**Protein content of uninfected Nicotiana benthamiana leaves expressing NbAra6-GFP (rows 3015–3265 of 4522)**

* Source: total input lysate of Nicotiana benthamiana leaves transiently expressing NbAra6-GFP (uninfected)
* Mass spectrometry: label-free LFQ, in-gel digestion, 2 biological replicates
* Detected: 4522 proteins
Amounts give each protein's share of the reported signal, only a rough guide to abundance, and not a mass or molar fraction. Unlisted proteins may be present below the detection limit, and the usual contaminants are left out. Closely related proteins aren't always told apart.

| gene or accession | description | abundance (ppm) | detected in |
| --- | --- | --- | --- |
| NbD017589.1 | uncharacterized protein LOC107780362 (XP_016456370.1) | 7.9 | 1/2 |
| NbE05066932.1 | NADH dehydrogenase [ubiquinone] 1 alpha subcomplex assembly factor 3-like (XP_019228696.1) | 7.9 | 1/2 |
| NbE44069340.1 | uncharacterized protein LOC107764684 isoform X1 (XP_016438772.1) | 7.9 | 2/2 |
| NbD035155.1 | protein AE7-like (XP_016501033.1) | 7.9 | 2/2 |
| NbD026473.1 | Partial, photosynthetic NDH subunit of subcomplex B 3, chloroplastic-like (XP_019235784.1) | 7.9 | 2/2 |
| NbE44072942.1 | heat shock 70 kDa protein 15-like isoform X1 (XP_018629047.1) | 7.8 | 2/2 |
| NbD040990.1 | flotillin-like protein 4 (XP_016510291.1) | 7.8 | 2/2 |
| NbD007725.1 | 60S ribosomal protein L14-2 (XP_019248291.1) | 7.8 | 2/2 |
| NbD038264.1 | probable methyltransferase-like protein 15 (XP_009758843.1) | 7.8 | 1/2 |
| NbD004837.1 | Partial, photosystem II protein D1 (plastid) (NP_054477.1) | 7.8 | 1/2 |
| NbE03058562.1 | uncharacterized protein LOC107792985 (XP_016470740.1) | 7.8 | 2/2 |
| NbD038230.1 | sm-like protein LSM3A (XP_019267392.1) | 7.8 | 1/2 |
| NbD036519.1 | mitochondrial import inner membrane translocase subunit TIM17-2-like (XP_016474524.1) | 7.8 | 2/2 |
| NbD022588.1 | Partial, uncharacterized protein LOC109226859 (XP_019247296.1) | 7.8 | 1/2 |
| NbD000855.1 | diaminopimelate epimerase, chloroplastic (XP_019234081.1) | 7.8 | 2/2 |
| NbD046570.1 | dehydrogenase/reductase SDR family member 7 isoform X1 (XP_019228894.1) | 7.8 | 2/2 |
| NbE05062876.1 | uncharacterized protein OsI_027940-like isoform X2 (XP_016461899.1) | 7.7 | 2/2 |
| NbD018436.1 | uncharacterized protein LOC104240053 (XP_009793143.1) | 7.7 | 2/2 |
| NbD049307.1 | uncharacterized protein LOC109244172 (XP_019266762.1) | 7.7 | 2/2 |
| NbD040607.1 | titin (XP_009767626.1) | 7.7 | 2/2 |
| NbD029958.1 | uncharacterized protein LOC104107080 (XP_009614075.1) | 7.7 | 1/2 |
| NbD013148.1 | 40S ribosomal protein S16-like (XP_019254766.1) | 7.7 | 2/2 |
| NbE03059973.1 | aldehyde dehydrogenase family 7 member B4-like (XP_016475284.1) | 7.7 | 2/2 |
| NbD022118.1 | ferredoxin-2-like (XP_016446749.1) | 7.7 | 1/2 |
| NbD025895.1 | NADH dehydrogenase subunit K (plastid) (NP_054503.2) | 7.7 | 2/2 |
| NbD018069.1 | CCG-binding protein 1 (XP_009616760.1) | 7.7 | 2/2 |
| NbD018074.1 | heterogeneous nuclear ribonucleoprotein R-like isoform X1 (XP_009761085.1) | 7.7 | 2/2 |
| NbD008987.1 | clathrin light chain 2-like (XP_019250106.1) | 7.7 | 2/2 |
| NbE05067219.1 | vacuolar-sorting receptor 6-like (XP_009794444.1) | 7.7 | 1/2 |
| NbD005371.1 | short-chain dehydrogenase TIC 32, chloroplastic-like (XP_019227919.1) | 7.7 | 2/2 |
| NbD021432.1 | cell division protein FtsZ homolog 2-2, chloroplastic-like (XP_016459062.1) | 7.7 | 2/2 |
| NbD030680.1 | fasciclin-like arabinogalactan protein 9 (XP_016513805.1) | 7.7 | 2/2 |
| NbD050515.1 | leukotriene A-4 hydrolase homolog isoform X1 (XP_016451617.1) | 7.7 | 2/2 |
| NbD038780.1 | activator of 90 kDa heat shock protein ATPase homolog (XP_019226344.1) | 7.7 | 2/2 |
| NbD041565.1 | proteasome activator subunit 4 isoform X1 (XP_009762109.1) | 7.7 | 2/2 |
| NbD047258.1 | guanine deaminase-like (XP_016452112.1) | 7.7 | 1/2 |
| NbD051904.1 | uncharacterized protein LOC104117063 (XP_018633444.1) | 7.6 | 1/2 |
| NbD050525.1 | probable cinnamyl alcohol dehydrogenase 1 (XP_009778633.1) | 7.6 | 2/2 |
| NbD004199.1 | actin-like (XP_016486007.1) | 7.6 | 2/2 |
| NbD034378.1 | uncharacterized protein LOC108947531 (XP_018631163.1) | 7.6 | 2/2 |
| NbD017994.1 | glutamate decarboxylase (XP_016476602.1) | 7.6 | 2/2 |
| NbD034965.1 | ESCRT-related protein CHMP1B-like (XP_016515449.1) | 7.6 | 2/2 |
| NbD014862.1 |  | 7.6 | 2/2 |
| NbE03059499.1 | ubiquitin-activating enzyme E1 1-like (XP_009804780.1) | 7.6 | 2/2 |
| NbD047480.1 | kirola-like (XP_016440471.1) | 7.5 | 2/2 |
| NbD041752.1 | peptide chain release factor APG3, chloroplastic-like (XP_016501535.1) | 7.5 | 2/2 |
| NbD027974.1 | chaperone-like protein of POR 1 (AEP68099.1) | 7.5 | 2/2 |
| NbE03060492.1 | glutamate--tRNA ligase, cytoplasmic (XP_019225993.1) | 7.5 | 2/2 |
| NbD021143.1 | probable protein phosphatase 2C 59 (XP_019245547.1) | 7.5 | 2/2 |
| NbE05066637.1 | subtilisin-like protease (XP_009797476.1) | 7.5 | 2/2 |
| NbD045430.1 | carotenoid 9,10(9,10)-cleavage dioxygenase-like isoform X1 (XP_019246433.1) | 7.5 | 2/2 |
| NbE03054480.1 | elongation factor 1-gamma 2-like isoform X2 (XP_016509962.1) | 7.5 | 2/2 |
| NbD021672.1 | persulfide dioxygenase ETHE1 homolog, mitochondrial-like (XP_016514984.1) | 7.5 | 2/2 |
| NbD031170.1 | triphosphate tunel metalloenzyme 3-like isoform X2 (XP_016493872.1) | 7.5 | 2/2 |
| NbD026839.1 | protein TSS-like (XP_016466546.1) | 7.5 | 1/2 |
| NbD046473.1 | ubiquitin thioesterase OTU1-like (XP_016511246.1) | 7.5 | 2/2 |
| NbD013054.1 | Partial, heat shock cognate protein 80 (XP_019249888.1) | 7.5 | 2/2 |
| NbD048705.1 | ferredoxin, root R-B2-like (XP_016469176.1) | 7.5 | 2/2 |
| NbD009677.1 | V-type proton ATPase subunit a2-like (XP_019244694.1) | 7.5 | 2/2 |
| NbD034399.1 | ribonuclease J-like isoform X1 (XP_016475717.1) | 7.4 | 2/2 |
| NbD044754.1 | nicotinamide adenine dinucleotide transporter 1, chloroplastic-like (XP_016459831.1) | 7.4 | 2/2 |
| NbE03056582.1 | pantothenate kinase 2 isoform X1 (XP_016501491.1) | 7.4 | 2/2 |
| NbD041494.1 | uncharacterized aarF domain-containing protein kinase At4g31390, chloroplastic-like (XP_016469412.1) | 7.4 | 2/2 |
| NbD035911.1 | triphosphate tunel metalloenzyme 3-like (XP_009600184.1) | 7.4 | 2/2 |
| NbD028688.1 | glucosamine 6-phosphate N-acetyltransferase isoform X2 (XP_019225801.1) | 7.4 | 2/2 |
| NbD022171.1 | alpha-1,4-glucan-protein synthase | 7.4 | 2/2 |
| NbD043884.1 | Partial, traB domain-containing protein-like (XP_016436452.1) | 7.4 | 2/2 |
| NbD027043.1 | binding partner of ACD11 1-like (XP_019246733.1) | 7.4 | 2/2 |
| NbD007734.1 | coatomer subunit beta-1-like (XP_019263646.1) | 7.4 | 2/2 |
| NbD016367.1 | probable 6-phosphogluconolactonase 1 (XP_019228328.1) | 7.4 | 2/2 |
| NbD008610.1 | uncharacterized protein LOC109210504 (XP_019229470.1) | 7.4 | 2/2 |
| NbE44072994.1 | clathrin heavy chain 1-like isoform X1 (XP_009783811.1) | 7.4 | 2/2 |
| NbD051591.1 | 3-oxoacyl-[acyl-carrier-protein] reductase 4-like (XP_009610297.1) | 7.3 | 1/2 |
| NbD024914.1 | protein transport protein SEC31 homolog B (XP_009602385.1) | 7.3 | 2/2 |
| NbE44071823.1 | uncharacterized protein LOC107825734 isoform X1 (XP_016508127.1) | 7.3 | 2/2 |
| NbE03055263.1 | uncharacterized protein LOC107785953 (XP_016462865.1) | 7.3 | 2/2 |
| NbD032742.1 | acyl-coenzyme A oxidase 4, peroxisomal isoform X1 (XP_016436777.1) | 7.3 | 2/2 |
| NbD008717.1 | probable NADH dehydrogenase [ubiquinone] 1 alpha subcomplex subunit 12 (XP_019223605.1) | 7.3 | 2/2 |
| NbD048431.1 | 40S ribosomal protein S7-like (XP_016459855.1) | 7.3 | 1/2 |
| NbD023648.1 | vesicle-associated protein 1-3 isoform X1 (XP_009793078.1) | 7.3 | 1/2 |
| NbD022364.1 | cysteine-rich repeat secretory protein 38-like (XP_016478788.1) | 7.3 | 1/2 |
| NbD002115.1 | peroxisomal nicotinamide adenine dinucleotide carrier-like (XP_016471290.1) | 7.3 | 2/2 |
| NbD038801.1 | ribulose bisphosphate carboxylase/oxygenase activase, chloroplastic-like (XP_016445586.1) | 7.3 | 2/2 |
| NbD010443.1 | 40S ribosomal protein S6-like (XP_019254214.1) | 7.3 | 1/2 |
| NbD034301.1 | acetolactate synthase small subunit 1, chloroplastic (XP_019261499.1) | 7.3 | 2/2 |
| NbD006793.1 | GTP-binding protein TypA/BipA homolog (XP_016485211.1) | 7.2 | 2/2 |
| NbD028569.1 | 60S ribosomal protein L22-2-like (XP_019249116.1) | 7.2 | 1/2 |
| NbD024812.1 | tropinone reductase-like 3 (XP_019259832.1) | 7.2 | 2/2 |
| NbD032600.1 | GDT1-like protein 4 (XP_016488229.1) | 7.2 | 2/2 |
| NbD015744.1 | uncharacterized protein LOC109232016 (XP_019253189.1) | 7.2 | 1/2 |
| NbD022504.1 | serine carboxypeptidase-like 25 (XP_019224585.1) | 7.2 | 2/2 |
| NbD009437.1 | uncharacterized protein LOC107796997 (XP_016475317.1) | 7.2 | 1/2 |
| NbD015837.1 | importin-5-like (XP_009617273.1) | 7.2 | 2/2 |
| NbD034138.1 | thiosulfate/3-mercaptopyruvate sulfurtransferase 1, mitochondrial-like (XP_016464600.1) | 7.2 | 1/2 |
| NbD030608.1 | Rab small GTPase (AKK23734.1) | 7.2 | 2/2 |
| NbE05066302.1 | uncharacterized protein LOC107809875 isoform X1 (XP_016490056.1) | 7.1 | 2/2 |
| NbD045364.1 | (DL)-glycerol-3-phosphatase 2 isoform X1 (XP_009780144.1) | 7.1 | 2/2 |
| NbD014986.1 | induced stolen tip protein TUB8-like (XP_016466712.1) | 7.1 | 1/2 |
| NbD019850.1 | PI-PLC X-box domain-containing protein DDB_G0293730-like (XP_016515596.1) | 7.1 | 2/2 |
| NbD042629.1 | adenylate kinase, chloroplastic (XP_019242945.1) | 7.1 | 1/2 |
| NbD028693.1 | uncharacterized protein LOC109242020 (XP_019264391.1) | 7.1 | 2/2 |
| NbE05066073.1 | ATP-dependent 6-phosphofructokinase 4, chloroplastic-like (XP_016491252.1) | 7.1 | 2/2 |
| NbD018713.1 | uncharacterized protein At5g03900, chloroplastic-like (XP_009782283.1) | 7.1 | 2/2 |
| NbD004978.1 | NADH dehydrogenase [ubiquinone] iron-sulfur protein 1, mitochondrial-like (XP_016500126.1) | 7.1 | 2/2 |
| NbD008226.1 | uncharacterized protein At4g28440-like (XP_016506987.1) | 7.1 | 2/2 |
| NbD012410.1 | ALY protein (CAG26903.1) | 7.1 | 2/2 |
| NbD009093.1 | palmitoyl-protein thioesterase 1-like isoform X1 (XP_019226154.1) | 7 | 2/2 |
| NbD050584.1 | arogenate dehydrogenase 2, chloroplastic-like (XP_016485201.1) | 7 | 2/2 |
| NbD027014.1 | dihydrolipoyllysine-residue acetyltransferase component 2 of pyruvate dehydrogenase complex, mitochondrial-like (XP_009774567.1) | 7 | 2/2 |
| NbD023158.1 | coatomer subunit epsilon-1-like (XP_016461833.1) | 7 | 2/2 |
| NbD018083.1 | uncharacterized protein LOC109240683 (XP_019262896.1) | 7 | 2/2 |
| NbD014565.1 | trifunctional UDP-glucose 4,6-dehydratase/UDP-4-keto-6-deoxy-D-glucose 3,5-epimerase/UDP-4-keto-L-rhamnose-reductase RHM1-like (XP_016465921.1) | 7 | 2/2 |
| NbD010309.1 | kinesin-like protein KIN-7O isoform X1 (XP_019245886.1) | 7 | 1/2 |
| NbD018919.1 | patellin-2-like (XP_016487009.1) | 7 | 2/2 |
| NbD043931.1 | uncharacterized protein LOC104231074 isoform X1 (XP_009782304.1) | 7 | 1/2 |
| NbD025587.1 | uncharacterized protein LOC107809705 isoform X2 (XP_016489859.1) | 7 | 2/2 |
| NbD002739.1 | probable ribose-5-phosphate isomerase 4, chloroplastic (XP_019259022.1) | 7 | 2/2 |
| NbE03061280.1 | RPM1-interacting protein 4 (APY20266.1) | 7 | 2/2 |
| NbD019569.1 | uridine kinase-like protein 1, chloroplastic (XP_016502830.1) | 7 | 2/2 |
| NbE05063932.1 | probable LRR receptor-like serine/threonine-protein kinase At1g53430 (XP_009772943.1) | 6.9 | 2/2 |
| NbE44070987.1 | hypersensitive-induced response protein 1-like isoform X1 (XP_016445844.1) | 6.9 | 1/2 |
| NbD010985.1 | clavaminate synthase-like protein At3g21360 (XP_016445170.1) | 6.9 | 2/2 |
| NbD009576.1 | uncharacterized protein LOC109208118 (XP_019226703.1) | 6.9 | 2/2 |
| NbD035312.1 | exocyst complex component SEC10 (XP_009625553.1) | 6.9 | 2/2 |
| NbD020521.1 | probable protein phosphatase 2C 11 isoform X1 (XP_016468868.1) | 6.9 | 1/2 |
| NbD019673.1 | methylcrotonoyl-CoA carboxylase beta chain, mitochondrial isoform X1 (XP_018621894.1) | 6.9 | 2/2 |
| NbD034689.1 | N-alpha-acetyltransferase 15, NatA auxiliary subunit-like (XP_016479862.1) | 6.9 | 2/2 |
| NbE03056145.1 | spermidine coumaroyl-CoA acyltransferase (XP_009619891.1) | 6.9 | 2/2 |
| NbD006940.1 | tropinone reductase homolog At5g06060-like (XP_019241242.1) | 6.9 | 1/2 |
| NbD028297.1 | translocase of chloroplast 120, chloroplastic-like (XP_019232172.1) | 6.9 | 2/2 |
| NbD004431.1 | mitochondrial adenine nucleotide transporter ADNT1-like (XP_016497497.1) | 6.9 | 2/2 |
| NbE05065930.1 | methionyl-tRNA formyltransferase-like isoform X1 (XP_016514405.1) | 6.9 | 1/2 |
| NbE03059531.1 | mitochondrial acidic protein MAM33-like isoform X1 (XP_016459728.1) | 6.9 | 1/2 |
| NbD009063.1 | 60S ribosomal protein L22-3-like (XP_016465907.1) | 6.9 | 1/2 |
| NbD018136.1 | suberization-associated anionic peroxidase-like (XP_016471827.1) | 6.9 | 2/2 |
| NbD047360.1 | uncharacterized protein LOC104230067 (XP_009781105.1) | 6.9 | 2/2 |
| NbD052469.1 | thioredoxin H2-like (XP_016508831.1) | 6.9 | 2/2 |
| NbD015162.1 | fatty-acid-binding protein 3, chloroplastic (XP_019249623.1) | 6.9 | 2/2 |
| NbD047042.1 | putative endo-1,3(4)-beta-glucanase 2 (XP_009767364.1) | 6.8 | 2/2 |
| NbD043790.1 | acetyl-coenzyme A carboxylase carboxyl transferase subunit alpha, chloroplastic (XP_009762279.1) | 6.8 | 2/2 |
| NbD014102.1 | V-type proton ATPase subunit E (XP_019253661.1) | 6.8 | 1/2 |
| NbD037365.1 | trafficking protein particle complex subunit 1 (XP_019244995.1) | 6.8 | 2/2 |
| NbD029920.1 | histidinol dehydrogenase, chloroplastic isoform X1 (XP_018627282.1) | 6.8 | 2/2 |
| NbD008759.1 | PTI1-like tyrosine-protein kinase 3 isoform X1 (XP_009768835.1) | 6.8 | 2/2 |
| NbD016649.1 | metal-independent phosphoserine phosphatase isoform X2 (XP_019266413.1) | 6.8 | 2/2 |
| NbD039361.1 | uncharacterized protein LOC109244883 (XP_019267685.1) | 6.8 | 2/2 |
| NbD019566.1 | kirola-like (XP_019260577.1) | 6.8 | 2/2 |
| NbD032935.1 | ras-related protein Rab11A (XP_019247583.1) | 6.8 | 2/2 |
| NbE03054915.1 | uncharacterized protein At3g28850-like (XP_016463574.1) | 6.8 | 2/2 |
| NbD006009.1 | heat shock 70 kDa protein 17 (XP_009757679.1) | 6.8 | 2/2 |
| NbD022448.1 | protein SUPPRESSOR OF K( ) TRANSPORT GROWTH DEFECT 1 isoform X1 (XP_019240234.1) | 6.8 | 2/2 |
| NbD035454.1 | probable enoyl-CoA hydratase 2, mitochondrial (XP_016497341.1) | 6.8 | 2/2 |
| NbD020866.1 | immediate early response 3-interacting protein 1-like (XP_019266075.1) | 6.8 | 1/2 |
| NbD051254.1 | cysteine--tRNA ligase 2, cytoplasmic (XP_019256724.1) | 6.7 | 2/2 |
| NbD044610.1 | peptidyl-prolyl cis-trans isomerase FKBP17-1, chloroplastic-like isoform X1 (XP_016460987.1) | 6.7 | 1/2 |
| NbD005636.1 | uncharacterized protein LOC107784179 (XP_016460748.1) | 6.7 | 1/2 |
| NbD001355.1 | uncharacterized protein At4g14342-like (XP_016498548.1) | 6.7 | 1/2 |
| NbD021969.1 | uncharacterized protein LOC107760177 isoform X1 (XP_016433678.1) | 6.7 | 2/2 |
| NbE03062139.1 | glycine-rich RNA-binding protein-like isoform X2 (XP_018631356.1) | 6.7 | 2/2 |
| NbD016678.1 | GDSL esterase/lipase At5g62930 (XP_019247129.1) | 6.7 | 2/2 |
| NbD013958.1 | chitinase-like protein 4 (XP_009589588.1) | 6.7 | 2/2 |
| NbD029420.1 | 50S ribosomal protein L24-like isoform X1 (XP_016436421.1) | 6.7 | 2/2 |
| NbD031566.1 | rhodanese-like domain-containing protein 4, chloroplastic (XP_009789972.1) | 6.7 | 2/2 |
| NbD012946.1 | extradiol ring-cleavage dioxygenase (XP_009765889.1) | 6.7 | 1/2 |
| NbD036771.1 | uncharacterized protein LOC107781405 (XP_016457589.1) | 6.7 | 2/2 |
| NbD006919.1 | alpha-1,4-glucan-protein synthase | 6.7 | 2/2 |
| NbD041590.1 | proteasome subunit beta type-1 (XP_019258989.1) | 6.7 | 2/2 |
| NbD004832.1 | apoptosis-inducing factor homolog B-like (XP_016451489.1) | 6.7 | 2/2 |
| NbD012335.1 | heme-binding protein 2-like (XP_016458361.1) | 6.7 | 2/2 |
| NbD030552.1 | BURP domain protein RD22-like isoform X2 (XP_009628254.1) | 6.7 | 1/2 |
| NbD050423.1 | remorin-like (XP_016482414.1) | 6.6 | 2/2 |
| NbD006852.1 | uncharacterized protein LOC104219826 isoform X2 (XP_009768877.1) | 6.6 | 2/2 |
| NbD013232.1 | probable prefoldin subunit 4 (XP_019229155.1) | 6.6 | 2/2 |
| NbD039078.1 | peptidyl-prolyl cis-trans isomerase NIMA-interacting 4 (XP_019232692.1) | 6.6 | 2/2 |
| NbD051577.1 | uncharacterized protein LOC109245038 (XP_019267759.1) | 6.6 | 1/2 |
| NbD022273.1 | 14 kDa zinc-binding protein-like (XP_016491697.1) | 6.6 | 1/2 |
| NbD021130.1 | peptidyl-prolyl cis-trans isomerase Pin1-like (XP_016499064.1) | 6.6 | 2/2 |
| NbD042707.1 | methionine gamma-lyase-like (XP_019267306.1) | 6.5 | 2/2 |
| NbD025844.1 | ras-related protein Rab5 (XP_019240514.1) | 6.5 | 2/2 |
| NbD006178.1 | probable tRNA N6-adenosine threonylcarbamoyltransferase (XP_019261658.1) | 6.5 | 2/2 |
| NbD049163.1 | protein HHL1, chloroplastic (XP_019254439.1) | 6.5 | 2/2 |
| NbD011244.1 | mitochondrial import inner membrane translocase subunit TIM10-like (XP_016500093.1) | 6.5 | 1/2 |
| NbD037486.1 | proteasome subunit alpha type-3 (XP_019254442.1) | 6.5 | 2/2 |
| NbD006704.1 | aldehyde dehydrogenase family 2 member C4 (XP_016459751.1) | 6.5 | 2/2 |
| NbE44069061.1 | uncharacterized protein LOC104248396 (XP_009802951.1) | 6.5 | 1/2 |
| NbE05068424.1 | TSC13 protein (AAY17262.1) | 6.5 | 2/2 |
| NbD035366.1 | chloroplast processing peptidase-like isoform X1 (XP_016460364.1) | 6.5 | 2/2 |
| NbD007932.1 | ATP-dependent zinc metalloprotease FtsH (XP_009798719.1) | 6.4 | 2/2 |
| NbD008990.1 | aspartyl protease AED3-like (XP_019253164.1) | 6.4 | 1/2 |
| NbD034681.1 | single-stranded DNA-binding protein, mitochondrial (XP_019265968.1) | 6.4 | 2/2 |
| NbD032680.1 | serine/threonine-protein phosphatase BSL1 (XP_019225563.1) | 6.4 | 2/2 |
| NbD012195.1 | uncharacterized protein LOC107790875 (XP_016468330.1) | 6.4 | 2/2 |
| NbD028339.1 | acylamino-acid-releasing enzyme-like isoform X1 (XP_016458874.1) | 6.4 | 2/2 |
| NbD013443.1 | transcription factor PRE5-like (XP_019258538.1) | 6.4 | 1/2 |
| NbD021400.2 | pyruvate kinase, cytosolic isozyme (XP_009775114.1) | 6.4 | 1/2 |
| NbD045178.1 | probable acetyltransferase NSI (XP_016455489.1) | 6.4 | 1/2 |
| NbD003864.1 | uncharacterized protein LOC107818158 (XP_016499584.1) | 6.4 | 2/2 |
| NbD005399.1 | uncharacterized protein LOC109211305 isoform X2 (XP_019230373.1) | 6.4 | 1/2 |
| NbD050684.1 | uncharacterized protein LOC109236712 (XP_019258465.1) | 6.4 | 1/2 |
| NbD052258.1 | superoxide dismutase | 6.4 | 1/2 |
| NbE05062938.1 | cytochrome b-c1 complex subunit 6 (XP_019261209.1) | 6.4 | 1/2 |
| NbD047540.1 | subtilisin-like protease SBT1.2 (XP_019239947.1) | 6.4 | 2/2 |
| NbD027195.1 | uncharacterized protein LOC104249736 (XP_009804518.1) | 6.4 | 2/2 |
| NbD003513.1 | cysteine proteinase inhibitor B-like (XP_016465477.1) | 6.4 | 1/2 |
| NbD018901.1 | uncharacterized protein LOC104221519 (XP_009770891.1) | 6.4 | 1/2 |
| NbD050294.1 | ankyrin repeat domain-containing protein 2A-like (XP_016445666.1) | 6.4 | 2/2 |
| NbD005164.1 | DExH-box ATP-dependent RNA helicase DExH12-like (XP_009606072.1) | 6.3 | 2/2 |
| NbD018679.1 | endo-1,3/1,4-beta-D-glucanase-like (XP_016512372.1) | 6.3 | 2/2 |
| NbE05065795.1 | WD repeat-containing protein VIP3-like (XP_019230213.1) | 6.3 | 2/2 |
| NbD024830.1 | casein kinase II subunit alpha-1 (XP_019248248.1) | 6.3 | 2/2 |
| NbD043412.1 | lysine histidine transporter 1-like (XP_016467562.1) | 6.3 | 2/2 |
| NbD029795.1 | BURP domain-containing protein 5-like (XP_016456323.1) | 6.3 | 1/2 |
| NbD018130.1 | probable carboxylesterase 2 (XP_019244142.1) | 6.3 | 2/2 |
| NbE44070905.1 | glutathione reductase, chloroplastic-like isoform X1 (XP_016452597.1) | 6.3 | 2/2 |
| NbD003335.1 | gamma carbonic anhydrase-like 2, mitochondrial (XP_009775425.1) | 6.3 | 2/2 |
| NbD033067.1 | arogenate dehydratase/prephenate dehydratase 6, chloroplastic-like (XP_009771246.1) | 6.3 | 2/2 |
| NbE44073790.1 | uncharacterized protein LOC109225230 (XP_019245372.1) | 6.3 | 1/2 |
| NbD046673.1 | phosphoribulokinase, chloroplastic-like (XP_016435498.1) | 6.3 | 2/2 |
| NbD035083.1 | dihydroorotase, mitochondrial isoform X1 (XP_019252359.1) | 6.2 | 1/2 |
| NbD024152.1 | RNA-binding protein 8A-like (XP_019234563.1) | 6.2 | 2/2 |
| NbD044710.1 | ubiquitin carboxyl-terminal hydrolase 12-like (XP_009795287.1) | 6.2 | 2/2 |
| NbD023960.1 |  | 6.2 | 2/2 |
| NbD048574.1 | sucrose-phosphatase 2-like isoform X1 (XP_016511544.1) | 6.2 | 2/2 |
| NbD006576.1 | probable small nuclear ribonucleoprotein F (XP_019230528.1) | 6.2 | 1/2 |
| NbD043892.1 | LL-diaminopimelate aminotransferase, chloroplastic-like (XP_016437403.1) | 6.2 | 2/2 |
| NbD022331.1 | acyl-coenzyme A oxidase 3, peroxisomal isoform X1 (XP_019227730.1) | 6.2 | 2/2 |
| NbD014184.1 | selenoprotein H (XP_019227215.1) | 6.2 | 1/2 |
| NbD014314.1 | 5-methylthioadenosine/S-adenosylhomocysteine nucleosidase 2 (XP_009799362.1) | 6.2 | 2/2 |
| NbD039690.1 | guanine nucleotide-binding protein subunit beta-like protein (XP_016474111.1) | 6.2 | 1/2 |
| NbD032965.1 | V-type proton ATPase subunit G 2 (XP_019225163.1) | 6.2 | 1/2 |
| NbE44072860.1 | phospholipase D alpha 1 (XP_019229753.1) | 6.2 | 2/2 |
| NbD041485.1 | proline-rich receptor-like protein kinase PERK1 (XP_016473048.1) | 6.1 | 2/2 |
| NbD028938.1 | 60S ribosomal protein L5-like (XP_016439554.1) | 6.1 | 1/2 |
| NbD025742.1 | putative phosphatidylglycerol/phosphatidylinositol transfer protein DDB_G0278295 (XP_016442805.1) | 6.1 | 1/2 |
| NbE03053946.1 | 40S ribosomal protein SA-like (XP_019254241.1) | 6.1 | 2/2 |
| NbE03058205.1 | subtilisin-like protease SBT1.7 (XP_019260166.1) | 6.1 | 1/2 |
| NbD001358.1 | probable acyl-CoA dehydrogenase IBR3 (XP_019237138.1) | 6.1 | 2/2 |
| NbD046453.1 | bifunctional epoxide hydrolase 2-like (XP_016454690.1) | 6.1 | 2/2 |
| NbE44074086.1 | UDP-glucose:glycoprotein glucosyltransferase isoform X1 (XP_009780014.1) | 6.1 | 2/2 |
| NbD045539.1 | peptide deformylase 1B, chloroplastic (XP_016440535.1) | 6.1 | 2/2 |
| NbD004347.1 | probable xyloglucan endotransglucosylase/hydrolase protein 32 (XP_019250738.1) | 6.1 | 2/2 |
| NbD037864.1 | probable aquaporin TIP3-2 (XP_016491898.1) | 6.1 | 1/2 |
| NbD050557.1 | ABC transporter F family member 1-like (XP_016473465.1) | 6.1 | 2/2 |
| NbD029676.1 | serine/threonine-protein phosphatase PP2A-5 catalytic subunit isoform X1 (XP_019263138.1) | 6.1 | 2/2 |
| NbD014669.1 | succinyl-CoA ligase | 6.1 | 2/2 |
| NbD023938.1 | uncharacterized protein LOC104246599 (XP_009800743.1) | 6 | 2/2 |
| NbD031580.1 | LIM domain-containing protein WLIM2b-like (XP_016470248.1) | 6 | 2/2 |
| NbD036774.1 | transmembrane and coiled-coil domain-containing protein 1-like (XP_016501630.1) | 6 | 1/2 |
| NbE44072211.1 | uncharacterized protein LOC107825955 (XP_016508374.1) | 6 | 2/2 |
| NbD008776.1 | protein MITOFERRINLIKE 1, chloroplastic-like (XP_016441497.1) | 6 | 2/2 |
| NbD037492.1 | splicing factor 3B subunit 1 (XP_019254398.1) | 6 | 2/2 |